Title: Prorsd1 (PrdX deacylase domain-containing protein 1), Rattus norvegicus [B2RZA5]

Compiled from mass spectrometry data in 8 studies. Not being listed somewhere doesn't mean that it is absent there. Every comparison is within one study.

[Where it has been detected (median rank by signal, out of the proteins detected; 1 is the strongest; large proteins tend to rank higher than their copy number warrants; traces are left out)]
• INS-1E cells  no. 3900 of 10000 (1 study)
• spinal cord  no. 3200 of 6700 (2 studies, 1700 to 4600)
• left ventricle  no. 3100 of 5400 (1 study)
• cardiomyocytes  no. 2800 of 4000 (1 study)
• right ventricle  no. 3500 of 5300 (1 study)
• neurointermediate lobe of pituitary  no. 4200 of 7800 (1 study)
• right atrium  no. 3900 of 5700 (1 study)

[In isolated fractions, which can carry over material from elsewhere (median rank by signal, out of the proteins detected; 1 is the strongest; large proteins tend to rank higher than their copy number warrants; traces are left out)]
• INS-1E cells, cytoplasm  no. 1600 of 6800 (1 study)

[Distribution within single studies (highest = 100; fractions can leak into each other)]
• fractions of INS-1E cells: cytoplasm 100, whole 27

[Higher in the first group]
• hippocampus of 8.5-month-old male rats; NHE6 knockout vs wild type: 1.3-fold (n=7)

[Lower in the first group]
• angiotumoroids of primary rat breast tumor cells co-cultured with adipose-derived microvascular fragments in low-attachment culture vs spheroids of primary rat breast tumor cells grown in low-attachment culture; angiotumoroid (tumor cells plus microvascular fragments) vs tumor cell spheroid: 1.8-fold (n=4)
• angiotumoroids of primary rat breast tumor cells co-cultured with adipose-derived microvascular fragments in low-attachment culture vs spheroids of rat adipose-derived microvascular fragments grown in low-attachment culture; angiotumoroid (tumor cells plus microvascular fragments) vs microvascular fragment spheroid: 1.8-fold (n=4)

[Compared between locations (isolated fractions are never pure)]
• Rattus norvegicus INS-1E cells; cytoplasm vs total lysate: 2.8-fold higher (n=3)
• Rattus norvegicus INS-1E cells; nucleus vs total lysate: quantified only in total (n=3)
• heart tissue of rats; left atrium vs left ventricle: 1.9-fold lower (n=3)